# A0A0R0HW29 – Malate dehydrogenase, Glycine max

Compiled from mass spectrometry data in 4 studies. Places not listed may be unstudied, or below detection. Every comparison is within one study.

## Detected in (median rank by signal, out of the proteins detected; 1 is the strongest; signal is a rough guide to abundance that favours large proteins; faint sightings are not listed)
  leaf	no. 320 of 4500 (2 studies, 250 to 380)
  seed	no. 1100 of 3500 (1 study)
  alternative protein food	no. 1300 of 4300 (1 study)